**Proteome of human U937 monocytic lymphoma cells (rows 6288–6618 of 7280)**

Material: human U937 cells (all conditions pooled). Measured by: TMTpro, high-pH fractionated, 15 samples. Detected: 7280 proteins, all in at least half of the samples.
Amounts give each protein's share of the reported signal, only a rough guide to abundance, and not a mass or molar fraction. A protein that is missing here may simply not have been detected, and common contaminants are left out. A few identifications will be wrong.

| Gene | Description | Abundance (ppm) |
| --- | --- | --- |
| AP1S1 | AP-1 complex subunit sigma-1A | 12 |
| MYADM | Myeloid-associated differentiation marker | 12 |
| BCL7C | B-cell CLL/lymphoma 7 protein family member C | 12 |
| TICRR | Treslin | 12 |
| TBC1D10C | Carabin | 12 |
| FBXW5 | F-box/WD repeat-containing protein 5 | 12 |
| TTL | Tubulin--tyrosine ligase | 12 |
| FBXO42 | F-box only protein 42 | 12 |
| HOMEZ | Homeobox and leucine zipper protein Homez | 12 |
| FEM1B | Protein fem-1 homolog B | 12 |
| MRM2 | rRNA methyltransferase 2, mitochondrial | 12 |
| JDP2 | Jun dimerization protein 2 | 12 |
| CCNF | Cyclin-F | 12 |
| FNTB | Protein farnesyltransferase subunit beta | 12 |
| NUDT18 | 8-oxo-dGDP phosphatase NUDT18 | 12 |
| SCAI | Protein SCAI | 12 |
| CPAP | Centrosomal P4.1-associated protein | 12 |
| CIC | Protein capicua homolog | 12 |
| ZBED1 | E3 SUMO-protein ligase ZBED1 | 11 |
| TBC1D20 | TBC1 domain family member 20 | 11 |
| VPS26C | Vacuolar protein sorting-associated protein 26C | 11 |
| TTC17 | Tetratricopeptide repeat protein 17 | 11 |
| DCAF16 | DDB1- and CUL4-associated factor 16 | 11 |
| E2F4 | Transcription factor E2F4 | 11 |
| DCBLD1 | Discoidin, CUB and LCCL domain-containing protein 1 | 11 |
| NEU3 | Sialidase-3 | 11 |
| CPS1 | Carbamoyl-phosphate synthase [ammonia], mitochondrial | 11 |
| EXTL2 | Exostosin-like 2 | 11 |
| MOSPD1 | Motile sperm domain-containing protein 1 | 11 |
| ACTR3B | Actin-related protein 3B | 11 |
| ZNF317 | Zinc finger protein 317 | 11 |
| TAF11 | Transcription initiation factor TFIID subunit 11 | 11 |
| APBA3 | Amyloid-beta A4 precursor protein-binding family A member 3 | 11 |
| TOMM6 | Mitochondrial import receptor subunit TOM6 homolog | 11 |
| IRX3 | Iroquois-class homeodomain protein IRX-3 | 11 |
| MRPS18C | Small ribosomal subunit protein bS18m | 11 |
| TMCO4 | Transmembrane and coiled-coil domain-containing protein 4 | 11 |
| EMP3 | Epithelial membrane protein 3 | 11 |
| UBE2B | Ubiquitin-conjugating enzyme E2 B | 11 |
| MARF1 | Meiosis regulator and mRNA stability factor 1 | 11 |
| SMC1B | Structural maintenance of chromosomes protein 1B | 11 |
| IBA57 | Iron-sulfur cluster assembly factor IBA57, mitochondrial | 11 |
| OTULINL | Inactive ubiquitin thioesterase OTULINL | 11 |
| COQ8B | Atypical kinase COQ8B, mitochondrial | 11 |
| KLHL9 | Kelch-like protein 9 | 11 |
| GIMAP8 | GTPase IMAP family member 8 | 11 |
| CAMK1 | Calcium/calmodulin-dependent protein kinase type 1 | 11 |
| TOR2A | Torsin-2A | 11 |
| C19orf25 | UPF0449 protein C19orf25 | 11 |
| ZNF48 | Zinc finger protein 48 | 11 |
| CENPO | Centromere protein O | 11 |
| TBL1X | F-box-like/WD repeat-containing protein TBL1X | 11 |
| FBXW9 | F-box/WD repeat-containing protein 9 | 11 |
| RAC3 | Ras-related C3 botulinum toxin substrate 3 | 11 |
| TEDC2 | Tubulin epsilon and delta complex protein 2 | 11 |
| DENND11 | DENN domain-containing protein 11 | 11 |
| TFE3 | Transcription factor E3 | 11 |
| ATN1 | Atrophin-1 | 11 |
| DAPP1 | Dual adapter for phosphotyrosine and 3-phosphotyrosine and 3-phosphoinositide | 11 |
| LCMT2 | tRNA wybutosine-synthesizing protein 4 | 11 |
| CD180 | CD180 antigen | 11 |
| MPZL1 | Myelin protein zero-like protein 1 | 11 |
| INPP5K | Inositol polyphosphate 5-phosphatase K | 11 |
| BORCS6 | BLOC-1-related complex subunit 6 | 11 |
| RAP2C | Ras-related protein Rap-2c | 11 |
| MAT1A | S-adenosylmethionine synthase isoform type-1 | 11 |
| ZNF728 | Zinc finger protein 728 | 11 |
| SEPSECS | O-phosphoseryl-tRNA(Sec) selenium transferase | 11 |
| HERC5 | E3 ISG15--protein ligase HERC5 | 11 |
| BAIAP2L1 | BAR/IMD domain-containing adapter protein 2-like 1 | 11 |
| NUDT4 | Diphosphoinositol polyphosphate phosphohydrolase 2 | 11 |
| ALG11 | GDP-Man:Man(3)GlcNAc(2)-PP-Dol alpha-1,2-mannosyltransferase | 11 |
| TRMU | Mitochondrial tRNA-specific 2-thiouridylase 1 | 11 |
| C2CD2L | Phospholipid transfer protein C2CD2L | 11 |
| TFPT | TCF3 fusion partner | 11 |
| MAML1 | Mastermind-like protein 1 | 11 |
| TANGO6 | Transport and Golgi organization protein 6 homolog | 11 |
| POFUT2 | GDP-fucose protein O-fucosyltransferase 2 | 11 |
| RNF216 | E3 ubiquitin-protein ligase RNF216 | 11 |
| SNAPC4 | snRNA-activating protein complex subunit 4 | 11 |
| WDR73 | Integrator complex assembly factor WDR73 | 11 |
| KIF18A | Kinesin-like protein KIF18A | 11 |
| TYK2 | Non-receptor tyrosine-protein kinase TYK2 | 11 |
| PROSER3 | Proline and serine-rich protein 3 | 11 |
| PPP1R37 | Protein phosphatase 1 regulatory subunit 37 | 11 |
| ZNF430 | Zinc finger protein 430 | 11 |
| SSBP2 | Single-stranded DNA-binding protein 2 | 11 |
| ADAT2 | tRNA-specific adenosine deaminase 2 | 11 |
| C2orf76 | UPF0538 protein C2orf76 | 11 |
| ZNFX1 | NFX1-type zinc finger-containing protein 1 | 11 |
| MCRIP2 | MAPK regulated corepressor interacting protein 2 | 11 |
| RIPOR1 | Rho family-interacting cell polarization regulator 1 | 11 |
| KIF5A | Kinesin heavy chain isoform 5A | 11 |
| TRIM41 | E3 ubiquitin-protein ligase TRIM41 | 11 |
| CES3 | Carboxylesterase 3 | 11 |
| KAZN | Kazrin | 11 |
| KIAA0513 | Uncharacterized protein KIAA0513 | 11 |
| RC3H1 | Roquin-1 | 11 |
| SLC25A15 | Mitochondrial ornithine transporter 1 | 11 |
| PRUNE1 | Exopolyphosphatase PRUNE1 | 11 |
| TTC31 | Tetratricopeptide repeat protein 31 | 11 |
| CDKN3 | Cyclin-dependent kinase inhibitor 3 | 10 |
| UQCC3 | Ubiquinol-cytochrome-c reductase complex assembly factor 3 | 10 |
| AP5S1 | AP-5 complex subunit sigma-1 | 10 |
| ADCK1 | AarF domain-containing protein kinase 1 | 10 |
| TBC1D22A | TBC1 domain family member 22A | 10 |
| IQSEC1 | IQ motif and SEC7 domain-containing protein 1 | 10 |
| OSBPL5 | Oxysterol-binding protein-related protein 5 | 10 |
| AMOTL1 | Angiomotin-like protein 1 | 10 |
| MRPS21 | Small ribosomal subunit protein bS21m | 10 |
| FRY | Protein furry homolog | 10 |
| GATAD1 | GATA zinc finger domain-containing protein 1 | 10 |
| UNCX | Homeobox protein unc-4 homolog | 10 |
| DDX11L8 | Putative ATP-dependent DNA helicase DDX11-like protein 8 | 10 |
| IKBKE | Inhibitor of nuclear factor kappa-B kinase subunit epsilon | 10 |
| PEX13 | Peroxisomal membrane protein PEX13 | 10 |
| DCAF6 | DDB1- and CUL4-associated factor 6 | 10 |
| GTPBP2 | GTP-binding protein 2 | 10 |
| BTBD2 | BTB/POZ domain-containing protein 2 | 10 |
| PGPEP1 | Pyroglutamyl-peptidase 1 | 10 |
| KATNBL1 | KATNB1-like protein 1 | 10 |
| UGGT2 | UDP-glucose:glycoprotein glucosyltransferase 2 | 10 |
| MYH14 | Myosin-14 | 10 |
| TCP11L1 | T-complex protein 11-like protein 1 | 10 |
| ZNF189 | Zinc finger protein 189 | 10 |
| PRICKLE1 | Prickle-like protein 1 | 10 |
| MAFK | Transcription factor MafK | 10 |
| NDUFAF5 | Arginine-hydroxylase NDUFAF5, mitochondrial | 10 |
| CLN6 | Ceroid-lipofuscinosis neuronal protein 6 | 10 |
| ABCD2 | ATP-binding cassette sub-family D member 2 | 10 |
| APEX2 | DNA-(apurinic or apyrimidinic site) endonuclease 2 | 10 |
| GPN2 | GPN-loop GTPase 2 | 10 |
| POU2F1 | POU domain, class 2, transcription factor 1 | 10 |
| MFGE8 | Lactadherin | 10 |
| SIRT5 | NAD-dependent protein deacylase sirtuin-5, mitochondrial | 10 |
| ID2 | DNA-binding protein inhibitor ID-2 | 10 |
| C16orf54 | Transmembrane protein C16orf54 | 10 |
| GIGYF1 | GRB10-interacting GYF protein 1 | 10 |
| H2BC26 | Histone H2B type 3-B | 10 |
| STK17B | Serine/threonine-protein kinase 17B | 10 |
| RFLNB | Refilin-B | 10 |
| CSNK1E | Casein kinase I isoform epsilon | 10 |
| SP100 | Nuclear autoantigen Sp-100 | 10 |
| RBM18 | Probable RNA-binding protein 18 | 9.9 |
| FRMD4A | FERM domain-containing protein 4A | 9.9 |
| GTF3C6 | General transcription factor 3C polypeptide 6 | 9.9 |
| LDLRAP1 | Low density lipoprotein receptor adapter protein 1 | 9.9 |
| JAG1 | Protein jagged-1 | 9.9 |
| APBB2 | Amyloid beta precursor protein binding family B member 2 | 9.9 |
| CCDC92 | Coiled-coil domain-containing protein 92 | 9.8 |
| BLOC1S4 | Biogenesis of lysosome-related organelles complex 1 subunit 4 | 9.8 |
| TRIM14 | Tripartite motif-containing protein 14 | 9.8 |
| EPPK1 | Epiplakin | 9.8 |
| ZNF627 | Zinc finger protein 627 | 9.8 |
| HEATR6 | HEAT repeat-containing protein 6 | 9.8 |
| TEDC1 | Tubulin epsilon and delta complex protein 1 | 9.8 |
| NFATC2IP | NFATC2-interacting protein | 9.8 |
| CASZ1 | Zinc finger protein castor homolog 1 | 9.8 |
| RBM41 | RNA-binding protein 41 | 9.8 |
| TMEM164 | Transmembrane protein 164 | 9.7 |
| IFI30 | Gamma-interferon-inducible lysosomal thiol reductase | 9.7 |
| PPP1R13L | RelA-associated inhibitor | 9.7 |
| NUDT8 | Mitochondrial coenzyme A diphosphatase NUDT8 | 9.7 |
| REEP6 | Receptor expression-enhancing protein 6 | 9.7 |
| FAM135A | Protein FAM135A | 9.7 |
| ZNF71 | Endothelial zinc finger protein induced by tumor necrosis factor alpha | 9.7 |
| FBRSL1 | Fibrosin-1-like protein | 9.7 |
| PPP1R11 | E3 ubiquitin-protein ligase PPP1R11 | 9.7 |
| RNF139 | E3 ubiquitin-protein ligase RNF139 | 9.7 |
| SLC35F2 | Solute carrier family 35 member F2 | 9.7 |
| DGKH | Diacylglycerol kinase eta | 9.6 |
| CCDC127 | Coiled-coil domain-containing protein 127 | 9.6 |
| PSENEN | Gamma-secretase subunit PEN-2 | 9.6 |
| WDFY2 | WD repeat and FYVE domain-containing protein 2 | 9.6 |
| ETS1 | Protein C-ets-1 | 9.6 |
| HIVEP2 | Transcription factor HIVEP2 | 9.6 |
| SIK3 | Serine/threonine-protein kinase SIK3 | 9.6 |
| CDK11A | Cyclin-dependent kinase 11A | 9.6 |
| HAGHL | Hydroxyacylglutathione hydrolase-like protein | 9.6 |
| PTOV1 | Prostate tumor-overexpressed gene 1 protein | 9.6 |
| PER3 | Period circadian protein homolog 3 | 9.6 |
| DPF3 | Zinc finger protein DPF3 | 9.6 |
| ZNF783 | Zinc finger protein 783 | 9.6 |
| KCTD15 | BTB/POZ domain-containing protein KCTD15 | 9.6 |
| TAF9B | Transcription initiation factor TFIID subunit 9B | 9.6 |
| ZSWIM8 | Zinc finger SWIM domain-containing protein 8 | 9.6 |
| PPP1R15B | Protein phosphatase 1 regulatory subunit 15B | 9.5 |
| ATL1 | Atlastin-1 | 9.5 |
| ABHD17A | Alpha/beta hydrolase domain-containing protein 17A | 9.5 |
| MAPKAP1 | Target of rapamycin complex 2 subunit MAPKAP1 | 9.5 |
| FPGT | Fucose-1-phosphate guanylyltransferase | 9.5 |
| KLHL8 | Kelch-like protein 8 | 9.5 |
| ZHX3 | Zinc fingers and homeoboxes protein 3 | 9.5 |
| ZNF444 | Zinc finger protein 444 | 9.5 |
| KCTD21 | BTB/POZ domain-containing protein KCTD21 | 9.5 |
| MPHOSPH9 | M-phase phosphoprotein 9 | 9.5 |
| GPR180 | Integral membrane protein GPR180 | 9.4 |
| TRAPPC6B | Trafficking protein particle complex subunit 6B | 9.4 |
| NAB1 | NGFI-A-binding protein 1 | 9.3 |
| SAMD4B | Protein Smaug homolog 2 | 9.3 |
| PRR14 | Proline-rich protein 14 | 9.3 |
| FOXRED2 | FAD-dependent oxidoreductase domain-containing protein 2 | 9.3 |
| RAB43 | Ras-related protein Rab-43 | 9.3 |
| KBTBD4 | Kelch repeat and BTB domain-containing protein 4 | 9.3 |
| ZKSCAN3 | Zinc finger protein with KRAB and SCAN domains 3 | 9.3 |
| STARD5 | StAR-related lipid transfer protein 5 | 9.2 |
| ALKBH4 | Alpha-ketoglutarate-dependent dioxygenase alkB homolog 4 | 9.2 |
| FLNC | Filamin-C | 9.2 |
| SLC25A17 | Peroxisomal membrane protein PMP34 | 9.2 |
| ALMS1 | Centrosome-associated protein ALMS1 | 9.2 |
| XRCC3 | DNA repair protein XRCC3 | 9.2 |
| KIFAP3 | Kinesin-associated protein 3 | 9.2 |
| ZMAT5 | Zinc finger matrin-type protein 5 | 9.2 |
| CGNL1 | Cingulin-like protein 1 | 9.2 |
| ARMC7 | Armadillo repeat-containing protein 7 | 9.2 |
| PROSER2 | Proline and serine-rich protein 2 | 9.2 |
| NRP1 | Neuropilin-1 | 9.1 |
| TMEM222 | Transmembrane protein 222 | 9.1 |
| ZNF185 | Zinc finger protein 185 | 9.1 |
| TMEM259 | Membralin | 9.1 |
| AP5B1 | AP-5 complex subunit beta-1 | 9.1 |
| ZRSR2 | U2 small nuclear ribonucleoprotein auxiliary factor 35 kDa subunit-related protein 2 | 9.1 |
| RBM23 | Probable RNA-binding protein 23 | 9.1 |
| CES1P1 | Putative inactive carboxylesterase 4 | 9.1 |
| NXT2 | NTF2-related export protein 2 | 9 |
| CDK17 | Cyclin-dependent kinase 17 | 9 |
| PHF12 | PHD finger protein 12 | 9 |
| HELB | DNA helicase B | 9 |
| ABHD17B | Alpha/beta hydrolase domain-containing protein 17B | 9 |
| TTYH3 | Protein tweety homolog 3 | 9 |
| E2F3 | Transcription factor E2F3 | 9 |
| URM1 | Ubiquitin-related modifier 1 | 9 |
| FAM3A | Protein FAM3A | 9 |
| OSTM1 | Osteopetrosis-associated transmembrane protein 1 | 9 |
| POLI | DNA polymerase iota | 9 |
| TTC13 | Tetratricopeptide repeat protein 13 | 9 |
| CALCOCO1 | Calcium-binding and coiled-coil domain-containing protein 1 | 9 |
| FAM8A1 | Protein FAM8A1 | 9 |
| ZFAND1 | AN1-type zinc finger protein 1 | 8.9 |
| CNOT8 | CCR4-NOT transcription complex subunit 8 | 8.9 |
| SNX33 | Sorting nexin-33 | 8.9 |
| CPNE8 | Copine-8 | 8.9 |
| FUT11 | GDP-fucose protein O-fucosyltransferase 4 | 8.9 |
| TPST2 | Protein-tyrosine sulfotransferase 2 | 8.8 |
| NFIX | Nuclear factor 1 X-type | 8.8 |
| CLK4 | Dual specificity protein kinase CLK4 | 8.8 |
| ZNF655 | Zinc finger protein 655 | 8.8 |
| SELENON | Selenoprotein N | 8.8 |
| PFKFB4 | 6-phosphofructo-2-kinase/fructose-2,6-bisphosphatase 4 | 8.8 |
| GRK3 | G protein-coupled receptor kinase 3 | 8.8 |
| ANKRD12 | Ankyrin repeat domain-containing protein 12 | 8.8 |
| TAGAP | T-cell activation Rho GTPase-activating protein | 8.8 |
| STAT4 | Signal transducer and activator of transcription 4 | 8.7 |
| POLD4 | DNA polymerase delta subunit 4 | 8.7 |
| ZNF845 | Zinc finger protein 845 | 8.7 |
| PATZ1 | POZ-, AT hook-, and zinc finger-containing protein 1 | 8.7 |
| PKNOX1 | Homeobox protein PKNOX1 | 8.7 |
| MAN1A1 | Mannosyl-oligosaccharide 1,2-alpha-mannosidase IA | 8.7 |
| DEPDC1B | DEP domain-containing protein 1B | 8.7 |
| MKRN1 | E3 ubiquitin-protein ligase makorin-1 | 8.7 |
| KCTD18 | BTB/POZ domain-containing protein KCTD18 | 8.7 |
| RPS6KA2 | Ribosomal protein S6 kinase alpha-2 | 8.7 |
| ZNF382 | Zinc finger protein 382 | 8.6 |
| C15orf40 | UPF0235 protein C15orf40 | 8.6 |
| CES2 | Cocaine esterase | 8.6 |
| SYNE2 | Nesprin-2 | 8.6 |
| ASB6 | Ankyrin repeat and SOCS box protein 6 | 8.6 |
| RNF41 | E3 ubiquitin-protein ligase NRDP1 | 8.6 |
| BTBD1 | BTB/POZ domain-containing protein 1 | 8.6 |
| DSTYK | Dual serine/threonine and tyrosine protein kinase | 8.6 |
| TBC1D25 | TBC1 domain family member 25 | 8.6 |
| MCPH1 | Microcephalin | 8.6 |
| TMEM70 | Transmembrane protein 70, mitochondrial | 8.6 |
| REST | RE1-silencing transcription factor | 8.5 |
| KLHL36 | Kelch-like protein 36 | 8.5 |
| ZNF480 | Zinc finger protein 480 | 8.5 |
| CD99L2 | CD99 antigen-like protein 2 | 8.5 |
| PIGA | Phosphatidylinositol N-acetylglucosaminyltransferase subunit A | 8.5 |
| TVP23C | Golgi apparatus membrane protein TVP23 homolog C | 8.5 |
| TIMP2 | Metalloproteinase inhibitor 2 | 8.5 |
| ZDHHC18 | Palmitoyltransferase ZDHHC18 | 8.5 |
| MON1A | Vacuolar fusion protein MON1 homolog A | 8.5 |
| CCNC | Cyclin-C | 8.5 |
| NDST1 | Bifunctional heparan sulfate N-deacetylase/N-sulfotransferase 1 | 8.4 |
| SPAG1 | Sperm-associated antigen 1 | 8.4 |
| SERPINI1 | Neuroserpin | 8.4 |
| CABLES1 | CDK5 and ABL1 enzyme substrate 1 | 8.4 |
| ATF6B | Cyclic AMP-dependent transcription factor ATF-6 beta | 8.4 |
| KDM2B | Lysine-specific demethylase 2B | 8.4 |
| LMTK2 | Serine/threonine-protein kinase LMTK2 | 8.4 |
| DPYD | Dihydropyrimidine dehydrogenase [NADP(+)] | 8.4 |
| NDUFAF6 | NADH dehydrogenase (ubiquinone) complex I, assembly factor 6 | 8.4 |
| KRIT1 | Krev interaction trapped protein 1 | 8.4 |
| ZNF646 | Zinc finger protein 646 | 8.4 |
| KCTD1 | BTB/POZ domain-containing protein KCTD1 | 8.4 |
| IL27RA | Interleukin-27 receptor subunit alpha | 8.4 |
| C2CD2 | C2 domain-containing protein 2 | 8.4 |
| STRIP2 | Striatin-interacting protein 2 | 8.3 |
| MEX3C | RNA-binding E3 ubiquitin-protein ligase MEX3C | 8.3 |
| KBTBD6 | Kelch repeat and BTB domain-containing protein 6 | 8.3 |
| TXNIP | Thioredoxin-interacting protein | 8.3 |
| TMEM126B | Complex I assembly factor TMEM126B, mitochondrial | 8.3 |
| TXNRD3 | Thioredoxin reductase 3 | 8.3 |
| CASTOR2 | Cytosolic arginine sensor for mTORC1 subunit 2 | 8.3 |
| TAF1D | TATA box-binding protein-associated factor RNA polymerase I subunit D | 8.3 |
| DDX60 | Probable ATP-dependent RNA helicase DDX60 | 8.3 |
| APLF | Aprataxin and PNK-like factor | 8.3 |
| CHST12 | Carbohydrate sulfotransferase 12 | 8.3 |
| GDPGP1 | GDP-D-glucose phosphorylase 1 | 8.3 |
| MMADHC | Cobalamin trafficking protein CblD | 8.3 |
| YPEL5 | Protein yippee-like 5 | 8.2 |
| RBMY1C | RNA-binding motif protein, Y chromosome, family 1 member C | 8.2 |
| POMGNT1 | Protein O-linked-mannose beta-1,2-N-acetylglucosaminyltransferase 1 | 8.2 |
| KLHL26 | Kelch-like protein 26 | 8.2 |
| C1GALT1 | Glycoprotein-N-acetylgalactosamine 3-beta-galactosyltransferase 1 | 8.2 |
| ZNF445 | Zinc finger protein 445 | 8.2 |
| RAB3A | Ras-related protein Rab-3A | 8.2 |
| ISCA1 | Iron-sulfur cluster assembly 1 homolog, mitochondrial | 8.2 |
| TRUB2 | Pseudouridylate synthase TRUB2, mitochondrial | 8.2 |
| RNF146 | E3 ubiquitin-protein ligase RNF146 | 8.2 |
| TRAM2 | Translocating chain-associated membrane protein 2 | 8.2 |
| CNST | Consortin | 8.2 |
| CEP164 | Centrosomal protein of 164 kDa | 8.1 |
| CAMKMT | Calmodulin-lysine N-methyltransferase | 8.1 |
| DDO | D-aspartate oxidase | 8.1 |
| RUBCN | Run domain Beclin-1-interacting and cysteine-rich domain-containing protein | 8.1 |
| LXN | Latexin | 8.1 |
| PCGF3 | Polycomb group RING finger protein 3 | 8.1 |
| PPP1R35 | Protein phosphatase 1 regulatory subunit 35 | 8.1 |
| RASSF5 | Ras association domain-containing protein 5 | 8.1 |
| EEPD1 | Endonuclease/exonuclease/phosphatase family domain-containing protein 1 | 8.1 |